# SRSF1 Serine/arginine-rich splicing factor 1 in Sus scrofa [Q3YLA6]

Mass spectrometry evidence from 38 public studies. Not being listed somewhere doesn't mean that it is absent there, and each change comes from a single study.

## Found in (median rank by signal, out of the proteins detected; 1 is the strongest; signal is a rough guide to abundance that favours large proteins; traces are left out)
* peripheral blood mononuclear cells  #100 of 2800 (1 study)
* endometrium  #140 of 5100 (1 study)
* pancreatic ductal organoids  #240 of 8300 (1 study)
* ileum  #160 of 3300 (1 study)
* WSL cells  #220 of 3300 (2 studies, 120 to 320)
* jejunum  #250 of 3500 (1 study)
* monocyte-derived macrophages  #56 of 170 (1 study)
* cecum  #260 of 3500 (1 study)
* monocyte-derived macrophages (Sus scrofa with Suid alphaherpesvirus 1)  #69 of 200 (1 study)
* pancreas  #400 of 6500 (2 studies, 320 to 480)
* proximal colon  #300 of 3500 (1 study)
* airway leukocytes  #260 of 2400 (1 study)
* monocyte-derived macrophages (Sus scrofa with African swine fever virus)  #89 of 270 (1 study)
* lung  #400 of 4600 (1 study)
* IPEC-J2 cells (Sus scrofa with Salmonella enterica)  #270 of 2100 (1 study)
* breast  #290 of 2200 (1 study)
* stomach pylorus  #350 of 3000 (1 study)
* liver  #520 of 5600 (1 study)
* IPEC-J2 cells  #310 of 2000 (1 study)
* duodenum  #440 of 3500 (1 study)
* longissimus dorsi muscle  #530 of 5100 (1 study)
* distal colon  #440 of 3200 (1 study)
* lung  #510 of 4200 (2 studies, 340 to 680)
* adenohypophysis  #440 of 2600 (1 study)
* muscle satellite cells  #450 of 2700 (1 study)
* granulosa cells  #550 of 3700 (2 studies, 260 to 840)
* glomerulus  #330 of 1400 (1 study)
* anterior pituitary cells  #810 of 6400 (1 study)
* oocytes  #420 of 1700 (1 study)
* pituitary gland  #820 of 6400 (1 study)
* kidney  #600 of 3300 (1 study)
* small intestine submucosa  #390 of 1300 (1 study)
* fermented sausage (Sus scrofa with Lactococcus lactis)  #500 of 1900 (1 study)
* lung lower lobe  #670 of 3200 (1 study)
* lung upper lobe  #640 of 2900 (1 study)
* left atrium  #940 of 5200 (1 study)
* right atrium  #1000 of 5200 (1 study)
* right ventricle  #1100 of 5000 (1 study)
* left ventricle  #1100 of 5000 (1 study)
* cerebral cortex  #1100 of 4600 (1 study)
* skeletal muscle  #910 of 2600 (2 studies, 840 to 980)
* heart  #820 of 2000 (2 studies, 570 to 1100)
* jejunum (Sus scrofa domesticus with Porcine epidemic diarrhea virus)  #670 of 1300 (1 study)
* caudate nucleus  #1600 of 5100 (1 study)
* jejunum  #800 of 1300 (1 study)
* vocal fold  #900 of 1600 (1 study)
* heart left ventricle  #1400 of 3500 (1 study)
* liver  #980 of 1500 (1 study)
* stomach fundus  #1300 of 2400 (1 study)
* skeletal muscle (thigh)  #1100 of 1700 (1 study)

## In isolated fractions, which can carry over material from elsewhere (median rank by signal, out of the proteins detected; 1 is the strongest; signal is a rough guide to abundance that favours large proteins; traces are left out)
* small intestine, extracellular matrix  #180 of 700 (1 study)

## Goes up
* liver microsomes of Göttingen minipigs; postnatal day 1 vs adult: 1.7x (n=4)
* liver microsomes of Göttingen minipigs; gestational day 108 vs adult: 1.7x (n=4)

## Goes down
* longissimus dorsi muscle of large-body Lijiang pigs; 6 months vs 0 months old, large-body Lijiang pigs: 3.2x (n=3)
* longissimus dorsi muscle of small-body Lijiang pigs; 6 months vs 0 months old, small-body Lijiang pigs: 2x (n=3)